Suv39h2, Histone-lysine N-methyltransferase, Rattus norvegicus

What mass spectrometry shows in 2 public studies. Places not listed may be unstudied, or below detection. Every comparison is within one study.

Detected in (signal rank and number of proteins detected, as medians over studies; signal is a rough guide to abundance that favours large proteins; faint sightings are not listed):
• heart primordium | no. 2900 of 7200 (1 study)
• primitive heart tube | no. 4500 of 7100 (1 study)

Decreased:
• 3 days of differentiation vs undifferentiated myoblasts, in membrane-enriched fraction of rat L6 myoblast cell line differentiated into myotubes: 1.4-fold (n=3)
• 7-day myotubes vs undifferentiated myoblasts, in membrane-enriched fraction of rat L6 myoblast cell line differentiated into myotubes: 1.6-fold (n=3)